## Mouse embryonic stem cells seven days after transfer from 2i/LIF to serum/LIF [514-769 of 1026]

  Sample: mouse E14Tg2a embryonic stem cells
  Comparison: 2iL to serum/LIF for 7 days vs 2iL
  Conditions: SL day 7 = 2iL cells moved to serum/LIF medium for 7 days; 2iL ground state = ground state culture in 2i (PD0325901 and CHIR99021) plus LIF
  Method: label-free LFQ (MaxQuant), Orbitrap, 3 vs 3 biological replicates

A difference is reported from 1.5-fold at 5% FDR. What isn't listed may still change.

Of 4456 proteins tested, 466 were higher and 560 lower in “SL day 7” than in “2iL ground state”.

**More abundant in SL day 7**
  Ptprf, Receptor-type tyrosine-protein phosphatase F; 1.9×, 3/3 agree, q=0.004
  Tet1, Methylcytosine dioxygenase TET1; 1.9×, 3/3 agree, q=2e-05
  Sec63, Translocation protein SEC63 homolog; 1.9×, 3/3 agree, q=0.0002
  Znf326, DBIRD complex subunit ZNF326; 1.9×, 3/3 agree, q=0.0006
  Psat1, Phosphoserine aminotransferase; 1.9×, 3/3 agree, q=7e-07
  Tjp1, Tight junction protein 1; 1.9×, 3/3 agree, q=3e-05
  Hgh1, Protein HGH1 homolog; 1.9×, 3/3 agree, q=0.0003
  Stx3, Syntaxin-3; 1.9×, 3/3 agree, q=0.0006
  Zc3h8, Zinc finger CCCH domain-containing protein 8; 1.9×, 3/3 agree, q=0.01
  Gfm2, Ribosome-releasing factor 2, mitochondrial; 1.9×, 3/3 agree, q=5e-05
  Myl12a, Myosin, light chain 12A, regulatory, non-sarcomeric; 1.9×, 3/3 agree, q=6e-06
  Cisd2, CDGSH iron-sulfur domain-containing protein 2; 1.9×, 3/3 agree, q=0.006
  Sec24d, SEC24 homolog D, COPII coat complex component; 1.9×, 3/3 agree, q=0.0006
  Atl2, Atlastin-2; 1.9×, 3/3 agree, q=0.0001
  Ddhd2, Triacylglycerol hydrolase DDHD2; 1.9×, 3/3 agree, q=0.002
  Jarid2, Protein Jumonji; 1.9×, 3/3 agree, q=4e-05
  Ajuba, LIM domain-containing protein ajuba; 1.8×, 3/3 agree, q=0.001
  Sms, Spermine synthase; 1.8×, 3/3 agree, q=2e-05
  Fbxl19, F-box/LRR-repeat protein 19; 1.8×, 3/3 agree, q=0.005
  Atad5, ATPase family AAA domain-containing protein 5; 1.8×, 3/3 agree, q=0.003
  Myo1c, Unconventional myosin-Ic; 1.8×, 3/3 agree, q=5e-06
  F11r, Junctional adhesion molecule A; 1.8×, 3/3 agree, q=0.03
  Mapk3, Mitogen-activated protein kinase 3; 1.8×, 3/3 agree, q=0.0001
  Ldlr, Low-density lipoprotein receptor; 1.8×, 3/3 agree, q=0.003
  Memo1, Protein MEMO1; 1.8×, 3/3 agree, q=0.0002
  Ears2, Nondiscriminating glutamyl-tRNA synthetase EARS2, mitochondrial; 1.8×, 3/3 agree, q=0.01
  Dppa3, Developmental pluripotency-associated protein 3; 1.8×, 3/3 agree, q=0.005
  Ifitm2, Interferon-induced transmembrane protein 2; 1.8×, 2/2 agree, q=0.001
  Fn1, Fibronectin; 1.8×, 3/3 agree, q=0.002
  Serpinb6c, Serpinb6c protein; 1.8×, 3/3 agree, q=0.002
  Myh9, Myosin-9; 1.8×, 3/3 agree, q=9e-07
  Ube2h, Ubiquitin-conjugating enzyme E2 H; 1.8×, 3/3 agree, q=0.005
  Acadl, Long-chain specific acyl-CoA dehydrogenase, mitochondrial; 1.8×, 3/3 agree, q=0.0001
  Aasdhppt, L-aminoadipate-semialdehyde dehydrogenase-phosphopantetheinyl transferase; 1.8×, 3/3 agree, q=0.0003
  Rex1bd, Required for excision 1-B domain-containing protein; 1.8×, 3/3 agree, q=0.0008
  Bckdk, Branched-chain alpha-ketoacid dehydrogenase kinase; 1.8×, 3/3 agree, q=0.002
  Golm1, Golgi membrane protein 1; 1.8×, 3/3 agree, q=0.0003
  Fyttd1, UAP56-interacting factor; 1.8×, 3/3 agree, q=0.0007
  Me2, NAD-dependent malic enzyme, mitochondrial; 1.8×, 3/3 agree, q=3e-05
  Pask, PAS domain-containing serine/threonine-protein kinase; 1.8×, 3/3 agree, q=0.006
  Jmjd6, Bifunctional arginine demethylase and lysyl-hydroxylase JMJD6; 1.8×, 3/3 agree, q=7e-05
  Pop1, Processing of 1, ribonuclease P/MRP family, (S. cerevisiae); 1.8×, 3/3 agree, q=3e-05
  Cald1, Caldesmon 1; 1.8×, 3/3 agree, q=4e-05
  Mcat, Malonyl-CoA-acyl carrier protein transacylase, mitochondrial; 1.8×, 3/3 agree, q=0.002
  Heatr3, HEAT repeat-containing protein 3; 1.8×, 3/3 agree, q=1e-05
  Nt5c, 5'(3')-deoxyribonucleotidase, cytosolic type; 1.8×, 3/3 agree, q=0.0008
  Ldha, L-lactate dehydrogenase A chain; 1.8×, 3/3 agree, q=1e-05
  Khdc3, KH domain-containing protein 3; 1.8×, 3/3 agree, q=0.001
  Pmm1, Phosphomannomutase 1; 1.8×, 3/3 agree, q=0.0001
  Suv39h2, Histone-lysine N-methyltransferase SUV39H2; 1.8×, 2/2 agree, q=0.03
  Znf512, Zinc finger protein 512; 1.8×, 3/3 agree, q=0.02
  Tmem254, Transmembrane protein 254; 1.8×, 2/2 agree, q=0.01
  Tram1, Translocating chain-associated membrane protein 1; 1.7×, 3/3 agree, q=0.005
  Wdr55, WD repeat-containing protein 55; 1.7×, 3/3 agree, q=0.001
  Imp4, U3 small nucleolar ribonucleoprotein protein IMP4; 1.7×, 3/3 agree, q=0.005
  Cmss1, Protein CMSS1; 1.7×, 3/3 agree, q=0.006
  Nle1, Notchless protein homolog 1; 1.7×, 3/3 agree, q=1e-05
  Tango6, Transport and Golgi organization protein 6 homolog; 1.7×, 3/3 agree, q=0.002
  Hnrnph3, Heterogeneous nuclear ribonucleoprotein H3; 1.7×, 3/3 agree, q=0.0007
  Plcg2, 1-phosphatidylinositol 4,5-bisphosphate phosphodiesterase gamma-2; 1.7×, 3/3 agree, q=3e-05
  Aen, Apoptosis-enhancing nuclease; 1.7×, 3/3 agree, q=0.002
  Ntpcr, Cancer-related nucleoside-triphosphatase homolog; 1.7×, 3/3 agree, q=0.01
  Pycr2, Pyrroline-5-carboxylate reductase 2; 1.7×, 3/3 agree, q=2e-05
  Slx9, Ribosome biogenesis protein SLX9 homolog; 1.7×, 3/3 agree, q=0.0007
  Smtn, Smoothelin; 1.7×, 3/3 agree, q=0.003
  Rtn1, Reticulon-1; 1.7×, 3/3 agree, q=0.007
  Jmjd1c, Probable JmjC domain-containing histone demethylation protein 2C; 1.7×, 3/3 agree, q=0.003
  Nmd3, 60S ribosomal export protein NMD3; 1.7×, 3/3 agree, q=1e-05
  Stmn1, Stathmin; 1.7×, 3/3 agree, q=3e-05
  Rbp1, Retinol-binding protein 1; 1.7×, 3/3 agree, q=0.02
  Mettl16, RNA N(6)-adenosine-methyltransferase METTL16; 1.7×, 3/3 agree, q=6e-05
  Sri, Sorcin; 1.7×, 3/3 agree, q=0.007
  Klhdc2, Kelch domain-containing protein 2; 1.7×, 3/3 agree, q=0.03
  Arhgef1, Rho guanine nucleotide exchange factor 1; 1.7×, 3/3 agree, q=3e-05
  Gmpr2, GMP reductase 2; 1.7×, 3/3 agree, q=0.004
  Niban2, Protein Niban 2; 1.7×, 3/3 agree, q=7e-05
  Polr2l, DNA-directed RNA polymerases I, II, and III subunit RPABC5; 1.7×, 2/2 agree, q=0.006
  Qser1, Glutamine and serine-rich protein 1; 1.7×, 3/3 agree, q=0.01
  Emc8, ER membrane protein complex subunit 8; 1.7×, 3/3 agree, q=4e-05
  Ampd2, AMP deaminase 2; 1.7×, 3/3 agree, q=0.0003
  Mvp, Major vault protein; 1.7×, 3/3 agree, q=4e-05
  Ahsa2, Activator of 90 kDa heat shock protein ATPase homolog 2; 1.7×, 3/3 agree, q=0.004
  Pdcl3, Phosducin-like protein 3; 1.7×, 3/3 agree, q=7e-05
  Mapk14, Mitogen-activated protein kinase 14; 1.7×, 3/3 agree, q=0.01
  Plcg1, 1-phosphatidylinositol 4,5-bisphosphate phosphodiesterase gamma-1; 1.7×, 3/3 agree, q=0.02
  Fkbp1a, Peptidyl-prolyl cis-trans isomerase FKBP1A; 1.7×, 3/3 agree, q=0.0003
  Riok2, Serine/threonine-protein kinase RIO2; 1.7×, 3/3 agree, q=0.002
  Myef2, Myelin expression factor 2; 1.7×, 3/3 agree, q=1e-05
  Utrn, Utrophin; 1.7×, 3/3 agree, q=0.0005
  Kdm4c, Lysine-specific demethylase 4C; 1.7×, 3/3 agree, q=0.03
  Mcl1, Induced myeloid leukemia cell differentiation protein Mcl-1 homolog; 1.7×, 3/3 agree, q=0.02
  Adat1, tRNA-specific adenosine deaminase 1; 1.7×, 3/3 agree, q=0.007
  Shcbp1, SHC SH2 domain-binding protein 1; 1.7×, 3/3 agree, q=0.001
  Pttg1ip, Pituitary tumor-transforming gene 1 protein-interacting protein; 1.7×, 3/3 agree, q=0.004
  Itgb1, Integrin beta-1; 1.7×, 3/3 agree, q=2e-05
  Thop1, Thimet oligopeptidase; 1.7×, 3/3 agree, q=2e-05
  Zng1, Zinc-regulated GTPase metalloprotein activator 1; 1.7×, 3/3 agree, q=0.0003
  Mkln1, Muskelin; 1.7×, 3/3 agree, q=0.001
  Stk4, Serine/threonine-protein kinase 4; 1.7×, 3/3 agree, q=0.004
  Gsk3a, Glycogen synthase kinase-3 alpha; 1.7×, 3/3 agree, q=0.003
  Gnl3l, Guanine nucleotide-binding protein-like 3-like protein; 1.6×, 3/3 agree, q=0.0002
  Ttc27, Tetratricopeptide repeat protein 27; 1.6×, 3/3 agree, q=0.0009
  Eif6, Eukaryotic translation initiation factor 6; 1.6×, 3/3 agree, q=3e-05
  Isyna1, Inositol-3-phosphate synthase 1; 1.6×, 3/3 agree, q=0.0004
  Phgdh, D-3-phosphoglycerate dehydrogenase; 1.6×, 3/3 agree, q=2e-06
  Ddx21, Nucleolar RNA helicase 2; 1.6×, 3/3 agree, q=9e-07
  Fbxl18, F-box and leucine-rich repeat protein 18; 1.6×, 3/3 agree, q=0.01
  Prodh, Proline dehydrogenase 1, mitochondrial; 1.6×, 3/3 agree, q=0.0005
  Tiprl, TIP41-like protein; 1.6×, 3/3 agree, q=0.002
  Lad1, Ladinin-1; 1.6×, 3/3 agree, q=0.04
  Tcf20, Transcription factor 20; 1.6×, 3/3 agree, q=0.005
  Ptk2, Focal adhesion kinase 1; 1.6×, 3/3 agree, q=0.0007
  Rrbp1, Ribosome-binding protein 1; 1.6×, 3/3 agree, q=9e-06
  Slc3a2, Amino acid transporter heavy chain SLC3A2; 1.6×, 3/3 agree, q=4e-05
  Prrc2a, Protein PRRC2A; 1.6×, 3/3 agree, q=8e-05
  Lsg1, Large subunit GTPase 1 homolog; 1.6×, 3/3 agree, q=0.0001
  Cfdp1, Craniofacial development protein 1; 1.6×, 3/3 agree, q=0.0001
  Ppp2r2d, Serine/threonine-protein phosphatase 2A 55 kDa regulatory subunit B delta isoform; 1.6×, 3/3 agree, q=0.003
  Lmo7, LIM domain only 7; 1.6×, 3/3 agree, q=0.02
  Bcat2, Branched-chain-amino-acid aminotransferase, mitochondrial; 1.6×, 3/3 agree, q=4e-05
  Ttc1, Tetratricopeptide repeat protein 1; 1.6×, 3/3 agree, q=0.004
  Lefty2, Left-right determination factor 2; 1.6×, 3/3 agree, q=0.02
  Igfbp2, Insulin-like growth factor-binding protein 2; 1.6×, 3/3 agree, q=0.003
  Armc6, Armadillo repeat-containing protein 6; 1.6×, 3/3 agree, q=0.0003
  Prps2, Ribose-phosphate pyrophosphokinase 2; 1.6×, 3/3 agree, q=0.0004
  Ireb2, Iron-responsive element-binding protein 2; 1.6×, 3/3 agree, q=0.006
  Atpaf2, ATP synthase mitochondrial F1 complex assembly factor 2; 1.6×, 3/3 agree, q=0.002
  Ppp1r1a, Protein phosphatase 1 regulatory subunit 1A; 1.6×, 3/3 agree, q=0.003

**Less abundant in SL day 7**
  Tfeb, Transcription factor EB; 2.1×, 3/3 agree, q=0.001
  Asns, Asparagine synthetase [glutamine-hydrolyzing]; 2.1×, 3/3 agree, q=3e-07
  Coq3, Ubiquinone biosynthesis O-methyltransferase, mitochondrial; 2.1×, 3/3 agree, q=0.0006
  Maged1, Melanoma-associated antigen D1; 2.1×, 3/3 agree, q=9e-05
  Add3, Gamma-adducin; 2.1×, 3/3 agree, q=0.002
  Oat, Ornithine aminotransferase, mitochondrial; 2.1×, 3/3 agree, q=9e-07
  Irf2bp2, Interferon regulatory factor 2-binding protein 2; 2.1×, 3/3 agree, q=0.0001
  Echdc2, Enoyl-CoA hydratase domain-containing protein 2, mitochondrial; 2.1×, 3/3 agree, q=0.01
  Mtmr12, Myotubularin-related protein 12; 2.1×, 3/3 agree, q=0.006
  Lactb2, Endoribonuclease LACTB2; 2.1×, 3/3 agree, q=4e-07
  Acads, Short-chain specific acyl-CoA dehydrogenase, mitochondrial; 2.1×, 3/3 agree, q=2e-06
  Pdia5, Protein disulfide-isomerase A5; 2.1×, 3/3 agree, q=4e-05
  Pir, Pirin; 2.1×, 3/3 agree, q=3e-05
  Ugdh, UDP-glucose 6-dehydrogenase; 2.1×, 3/3 agree, q=2e-06
  Hint2, Adenosine 5'-monophosphoramidase HINT2; 2.1×, 3/3 agree, q=0.003
  Snx18, Sorting nexin-18; 2.1×, 2/2 agree, q=0.01
  Epn2, Epsin-2; 2.1×, 3/3 agree, q=0.0003
  Galnt7, N-acetylgalactosaminyltransferase 7; 2.1×, 3/3 agree, q=0.001
  Ckmt1, Creatine kinase U-type, mitochondrial; 2×, 3/3 agree, q=6e-05
  Prrc2b, Protein PRRC2B; 2×, 3/3 agree, q=7e-06
  Txnrd3, Thioredoxin reductase 3; 2×, 3/3 agree, q=0.003
  Tuba4a, Tubulin alpha-4A chain; 2×, 3/3 agree, q=1e-06
  Diaph3, Protein diaphanous homolog 3; 2×, 3/3 agree, q=0.0004
  Dis3l2, DIS3-like exonuclease 2; 2×, 2/2 agree, q=0.04
  Mrps12, Small ribosomal subunit protein uS12m; 2×, 3/3 agree, q=0.01
  Polg, DNA polymerase subunit gamma-1; 2×, 2/2 agree, q=0.02
  Mical1, [F-actin]-monooxygenase MICAL1; 2×, 3/3 agree, q=0.0001
  Cyc1, Cytochrome c1, heme protein, mitochondrial; 2×, 3/3 agree, q=1e-06
  Ralb, Ras-related protein Ral-B; 2×, 3/3 agree, q=2e-05
  AU022252, Uncharacterized protein C1orf50 homolog; 2×, 3/3 agree, q=0.02
  Gltp, Glycolipid transfer protein; 2×, 3/3 agree, q=4e-05
  Slc35f2, Solute carrier family 35 member F2; 2×, 3/3 agree, q=0.0004
  Gcat, 2-amino-3-ketobutyrate coenzyme A ligase, mitochondrial; 2×, 3/3 agree, q=2e-05
  Gtf2b, Transcription initiation factor IIB; 2×, 3/3 agree, q=0.0004
  Mettl1, tRNA (guanine-N(7)-)-methyltransferase; 2×, 3/3 agree, q=0.001
  Fkbp15, FK506-binding protein 15; 2×, 3/3 agree, q=0.0005
  Gsta4, Glutathione S-transferase A4; 2×, 3/3 agree, q=7e-07
  Pgm2, Phosphopentomutase; 1.9×, 3/3 agree, q=5e-05
  Gla, Alpha-galactosidase A; 1.9×, 3/3 agree, q=0.001
  Cdc37l1, Hsp90 co-chaperone Cdc37-like 1; 1.9×, 3/3 agree, q=0.005
  Brd9, Bromodomain-containing protein 9; 1.9×, 3/3 agree, q=0.002
  Terf2ip, Telomeric repeat-binding factor 2-interacting protein 1; 1.9×, 3/3 agree, q=0.006
  Slc25a20, Mitochondrial carnitine/acylcarnitine carrier protein; 1.9×, 3/3 agree, q=2e-05
  Chchd10, Coiled-coil-helix-coiled-coil-helix domain containing 10; 1.9×, 3/3 agree, q=0.002
  Mms22l, Protein MMS22-like; 1.9×, 2/2 agree, q=0.01
  Tmx2, Thioredoxin-related transmembrane protein 2; 1.9×, 3/3 agree, q=6e-05
  Gak, Cyclin-G-associated kinase; 1.9×, 3/3 agree, q=7e-05
  Mpc2, Mitochondrial pyruvate carrier 2; 1.9×, 3/3 agree, q=0.04
  Abr, Active breakpoint cluster region-related protein; 1.9×, 3/3 agree, q=0.003
  Plxnb2, Plexin-B2; 1.9×, 3/3 agree, q=0.0002
  Nisch, Nischarin; 1.9×, 3/3 agree, q=0.001
  Tdp2, Tyrosyl-DNA phosphodiesterase 2; 1.9×, 2/2 agree, q=0.04
  Adat2, tRNA-specific adenosine deaminase 2; 1.9×, 3/3 agree, q=0.002
  Man2b1, Lysosomal alpha-mannosidase; 1.9×, 3/3 agree, q=0.003
  Wwp2, NEDD4-like E3 ubiquitin-protein ligase WWP2; 1.9×, 3/3 agree, q=0.0005
  Dmtn, Dematin; 1.9×, 3/3 agree, q=0.003
  Esrrb, Steroid hormone receptor ERR2; 1.9×, 3/3 agree, q=1e-05
  Znf516, Zinc finger protein 516; 1.9×, 3/3 agree, q=0.004
  Mpdu1, Mannose-P-dolichol utilization defect 1 protein; 1.9×, 3/3 agree, q=5e-05
  Ccdc88a, Girdin; 1.9×, 2/2 agree, q=0.007
  Myo10, Unconventional myosin-X; 1.9×, 3/3 agree, q=0.0008
  Snap29, Synaptosomal-associated protein 29; 1.9×, 3/3 agree, q=0.002
  Tamm41, Phosphatidate cytidylyltransferase, mitochondrial; 1.9×, 3/3 agree, q=0.0003
  Apmap, Adipocyte plasma membrane-associated protein; 1.9×, 3/3 agree, q=0.0008
  Rex2, Reduced expression 2; 1.8×, 3/3 agree, q=0.0002
  Rad1, Cell cycle checkpoint protein RAD1; 1.8×, 2/2 agree, q=0.02
  Tfap4, Activator protein 4; 1.8×, 3/3 agree, q=0.003
  Npepl1, Probable aminopeptidase NPEPL1; 1.8×, 3/3 agree, q=0.001
  Lrr1, Leucine-rich repeat protein 1; 1.8×, 3/3 agree, q=0.003
  Tbc1d13, TBC1 domain family member 13; 1.8×, 3/3 agree, q=0.0004
  Urm1, Ubiquitin-related modifier 1; 1.8×, 3/3 agree, q=0.01
  Pygb, Glycogen phosphorylase, brain form; 1.8×, 3/3 agree, q=0.0001
  Casp7, Caspase-7; 1.8×, 3/3 agree, q=0.006
  Ptms, Parathymosin; 1.8×, 3/3 agree, q=7e-05
  Arl8a, ADP-ribosylation factor-like protein 8A; 1.8×, 3/3 agree, q=0.001
  Sdhb, Succinate dehydrogenase [ubiquinone] iron-sulfur subunit, mitochondrial; 1.8×, 3/3 agree, q=7e-06
  Tmppe, Transmembrane protein with metallophosphoesterase domain; 1.8×, 3/3 agree, q=0.01
  Sdhc, Succinate dehydrogenase cytochrome b560 subunit, mitochondrial; 1.8×, 3/3 agree, q=7e-05
  Echs1, Enoyl-CoA hydratase, mitochondrial; 1.8×, 3/3 agree, q=1e-06
  Dpm3, Dolichol-phosphate mannosyltransferase subunit 3; 1.8×, 3/3 agree, q=0.001
  Cdk6, Cyclin-dependent kinase 6; 1.8×, 3/3 agree, q=0.003
  Mydgf, Myeloid-derived growth factor; 1.8×, 3/3 agree, q=0.0008
  Tmem256, Transmembrane protein 256; 1.8×, 3/3 agree, q=0.01
  Fnbp1, Formin-binding protein 1; 1.8×, 3/3 agree, q=0.005
  Ripk1, Receptor-interacting serine/threonine-protein kinase 1; 1.8×, 2/2 agree, q=0.03
  Fads1, Acyl-CoA (8-3)-desaturase; 1.8×, 2/2 agree, q=0.02
  Mtf2, Metal-response element-binding transcription factor 2; 1.8×, 3/3 agree, q=7e-05
  Vat1, Synaptic vesicle membrane protein VAT-1 homolog; 1.8×, 3/3 agree, q=0.0004
  Pdxk, Pyridoxal kinase; 1.8×, 3/3 agree, q=0.002
  Anp32a, Acidic leucine-rich nuclear phosphoprotein 32 family member A; 1.8×, 3/3 agree, q=2e-05
  Rnaseh2c, Ribonuclease H2 subunit C; 1.8×, 3/3 agree, q=0.004
  Rnf181, E3 ubiquitin-protein ligase RNF181; 1.8×, 3/3 agree, q=0.0004
  Sephs2, Selenide, water dikinase 2; 1.8×, 3/3 agree, q=0.005
  Cirbp, Cold-inducible RNA-binding protein; 1.8×, 3/3 agree, q=0.002
  Ndufa11, NADH dehydrogenase [ubiquinone] 1 alpha subcomplex subunit 11; 1.8×, 3/3 agree, q=0.0002
  Pex5, Peroxisomal targeting signal 1 receptor; 1.8×, 3/3 agree, q=0.0003
  Ociad1, OCIA domain-containing protein 1; 1.8×, 3/3 agree, q=0.006
  Dnpep, Aspartyl aminopeptidase; 1.8×, 3/3 agree, q=3e-05
  Abcd3, ATP-binding cassette sub-family D member 3; 1.8×, 3/3 agree, q=0.002
  Dock5, Dedicator of cytokinesis protein 5; 1.8×, 3/3 agree, q=0.01
  Nucks1, Nuclear ubiquitous casein and cyclin-dependent kinase substrate 1; 1.8×, 3/3 agree, q=0.0002
  Arvcf, Splicing regulator ARVCF; 1.8×, 3/3 agree, q=0.0008
  Dera, Deoxyribose-phosphate aldolase; 1.8×, 3/3 agree, q=2e-05
  Coro1b, Coronin-1B; 1.8×, 3/3 agree, q=0.0001
  Raver1, Ribonucleoprotein PTB-binding 1; 1.8×, 3/3 agree, q=1e-05
  Znf428, Zinc finger protein 428; 1.8×, 3/3 agree, q=0.0002
  Timm8b, Mitochondrial import inner membrane translocase subunit Tim8 B; 1.8×, 2/2 agree, q=0.01
  Mindy1, Ubiquitin carboxyl-terminal hydrolase MINDY-1; 1.8×, 2/2 agree, q=0.005
  Gstp1, Glutathione S-transferase P 1; 1.7×, 3/3 agree, q=4e-06
  Tmem43, Transmembrane protein 43; 1.7×, 3/3 agree, q=0.0002
  Acsl3, Fatty acid CoA ligase Acsl3; 1.7×, 3/3 agree, q=1e-05
  Sec11a, Signal peptidase complex catalytic subunit SEC11A; 1.7×, 3/3 agree, q=0.001
  Uqcrq, Cytochrome b-c1 complex subunit 8; 1.7×, 3/3 agree, q=0.0001
  Dhx32, Putative pre-mRNA-splicing factor ATP-dependent RNA helicase DHX32; 1.7×, 2/2 agree, q=0.01
  Exoc6b, Exocyst complex component 6B; 1.7×, 2/2 agree, q=0.01
  Rp2, Protein XRP2; 1.7×, 3/3 agree, q=0.004
  Wdr5, WD repeat-containing protein 5; 1.7×, 3/3 agree, q=6e-06
  Ssna1, Microtubule nucleation factor SSNA1; 1.7×, 3/3 agree, q=0.006
  Ezh1, Histone-lysine N-methyltransferase EZH1; 1.7×, 2/2 agree, q=0.003
  Galnt1, Polypeptide N-acetylgalactosaminyltransferase 1; 1.7×, 3/3 agree, q=0.01
  Acadm, Medium-chain specific acyl-CoA dehydrogenase, mitochondrial; 1.7×, 3/3 agree, q=3e-06
  Wdr76, WD repeat-containing protein 76; 1.7×, 3/3 agree, q=0.0002
  Coro7, Coronin-7; 1.7×, 3/3 agree, q=0.0001
  Gpn3, GPN-loop GTPase 3; 1.7×, 3/3 agree, q=0.001
  Ndufs5, NADH dehydrogenase [ubiquinone] iron-sulfur protein 5; 1.7×, 3/3 agree, q=0.03
  Brox, BRO1 domain-containing protein BROX; 1.7×, 3/3 agree, q=0.002
  Tigar, Fructose-2,6-bisphosphatase TIGAR; 1.7×, 3/3 agree, q=5e-05
  Cdyl2, Chromodomain Y-like protein 2; 1.7×, 3/3 agree, q=0.03